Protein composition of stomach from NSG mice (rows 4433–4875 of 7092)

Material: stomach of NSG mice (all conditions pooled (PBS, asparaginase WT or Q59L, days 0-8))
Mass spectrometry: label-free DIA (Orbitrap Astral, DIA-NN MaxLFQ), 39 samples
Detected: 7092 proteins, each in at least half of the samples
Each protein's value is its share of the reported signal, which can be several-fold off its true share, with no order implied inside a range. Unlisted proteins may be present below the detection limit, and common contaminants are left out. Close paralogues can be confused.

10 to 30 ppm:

Aamp
Abca3
Abca9
Abcc5
Abhd2
Acot1
Acot8
Acsm3
Actn2
Adar
Adck1
Afmid
Aftph
Agap1
Agap3
Agpat5
Ahcyl1
Akap10
Akt1s1
Alg3
Anapc1
Anapc13
Anapc4
Anapc7
Angptl2
Ankle2
Ankmy2
Ankrd46
Apob
Arb2a
Arfgef3
Arhgap27
Arhgap32
Arhgap6
Arhgef18
Arhgef26
Arhgef40
Arhgef6
Arrdc1
Ash2l
Atg16l1
Atp6v0a2
Atrx
B3galt4
B3gat3
Bace2
Bcl2l14
Bicd1
Bltp3b
Bop1
Brd3
Ca8
Calcrl
Calm4
Cand2
Capn7
Carnmt1
Cars2
Cbl
Ccdc51
Cd38
Cd63
Cdc45
Cdk17
Cdk6
Cdkal1
Cdkn2aipnl
Cdv3
Cep250
Cetn3
Chchd6
Chi3l1
Chid1
Chit1
Chmp6
Chmp7
Chrdl1
Chtop
Col7a1
Commd10
Coq10b
Cox16
Cox19
Cpe
Cpn1
Cpped1
Crybg1
Cryzl2
Cuta
Cyb5r4
Cyba
Cyp27a1
Cyp4b1
Cyp4f17
Dcaf13
Dcaf7
Dcbld2
Dctn6
Dcun1d5
Ddr2
Ddx47
Dgka
Dgkh
Dhtkd1
Dhx16
Dhx32
Dhx36
Dhx8
Dis3l
Dnajc24
Dnajc5
Dnajc8
Dnph1
Dock11
Dock2
Dock4
Dtx3l
Dync2h1
Edem3
Eif2d
Elmo3
Emilin2
Eng
Eogt
Epb42
Epha2
Epm2aip1
Erg28
Ergic2
Evi5l
Exog
Exosc5
F10
Fads2b
Fads6
Fam120c
Fam210b
Farp2
Fbxl22
Fbxo3
Fbxo6
Fcer1g
Fcsk
Fer1l4
Fgl2
Fig4
Filip1
Fmo5
Fmod
Fn3k
Fndc3b
Foxred1
Furin
Gca
Gdpd3
Gldc
Gm14399
Gnai3
Gorasp1
Gpalpp1
Gpam
Gpatch8
Gpm6a
Gpr89
Grk6
Grpel2
Grwd1
Gtf2f1
Gtf3c3
Guf1
Hectd4
Heg1
Helz2
Herc1
Herc2
Hgsnat
Hlcs
Hmcn2
Hs2st1
Hsd17b7
Ifi47
Igtp
Il1rn
Impact
Inpp5b
Inpp5d
Inpp5f
Inpp5k
Ipo11
Isy1
Itgam
Itgb5
Itpkb
Itpr2
Jak1
Kank3
Kct2
Kdelr1
Kif13a
Kif16b
Kif1b
Kif3a
Kifap3
Kit
Klk5
Kntc1
Lama1
Lgals8
Lig1
Lmf2
Lrch3
Lrrc17
Lrrc20
Lrrc7
Lsg1
Lyar
Lyve1
Magi1
Man1b1
Map2k7
Map3k5
Med22
Meis1
Mepce
Mfsd5
Mgmt
Mib1
Mical3
Micu1
Mios
Mkrn2
Mmp2
Mon1a
Morf4l2
Mphosph10
Mpp2
Mras
Mrpl20
Mrpl45
Mrps10
Mrps11
Mst1r
Mta1
Mtatp6
Mtmr10
Mtr
Mtx3
Naa16
Nadk
Nanp
Nav1
Ncor1
Nectin4
Nelfe
Nfia
Nifk
Nisch
Nle1
Nme7
Nr2f2
Nradd
Nt5dc1
Ntan1
Ntmt1
Nufip2
Oas2
Olfml3
Otop3
Oxsm
Pak1ip1
Pak3
Pald1
Papln
Pbld1
Pbrm1
Pcid2
Pcif1
Pclo
Pelo
Pex14
Pex5
Pfdn6
Pgap4
Phf3
Phospho1
Phykpl
Pick1
Pigo
Plcb1
Pld2
Plekha1
Plscr3
Plxnb1
Pnpla6
Pofut2
Polr2c
Polr2m
Ppil2
Ppil4
Ppp1r8
Ppp2r2d
Ppp2r5e
Prim1
Prkd2
Proser2
Ptar1
Ptcd2
Pten
Ptpn9
Ptprc
Ptprd
Ptpre
Ptprn2
Pus10
Pxdn
Qsox2
Qtrt1
Rab2b
Rab31
Rab43
Rabggtb
Rabl3
Rad50
Ranbp9
Rbbp6
Rbm5
Rbsn
Reep3
Rfc4
Rfc5
Rint1
Riok3
Riox2
Rmnd1
Rpf1
Rpf2
Rpgr
Rps6kb1
Rps6kb2
Rsl1d1
Rtn2
Sars2
Sash1
Scamp5
Scrn1
Sec14l1
Sec16b
Sema4b
Sema7a
Shank3
Slc12a4
Slc35a1
Slc66a3
Slc6a19
Slc7a1
Smc2
Smc4
Smchd1
Smg6
Smpd4
Smr3a
Smug1
Snrpf
Sorl1
Sos1
Spast
Spint1
Spryd7
Srxn1
Stambp
Stk4
Stmn2
Stxbp5
Sumf2
Surf1
Synrg
Tab1
Tanc1
Taok1
Tap2
Tapt1
Tbc1d5
Tbc1d9b
Tbl3
Tent5a
Tep1
Tex10
Tex2
Tgfbrap1
Timm10b
Tmed1
Tmem106b
Tmem120a
Tmem160
Tmem259
Tmppe
Tnfaip2
Top3b
Tor1a
Tprg1l
Tra2b
Trappc10
Trim32
Trmt6
Trmt61a
Trpv2
Tsc2
Tsr2
Ttc22
Ttc39b
Ttc7a
Tut7
Txndc15
Txnip
Ube2a
Ube3b
Ubr2
Upf2
Uprt
Uqcc6
Urm1
Use1
Usp6nl
Virma
Vmac
Vps33a
Vps53
Vps8
Wapl
Wdfy3
Wdr33
Wdr45
Wdr6
Wdtc1
Wwp1
Wwp2
Yif1b
Ylpm1
Ythdc2
Ythdf1
Yy1
Zg16
Znf512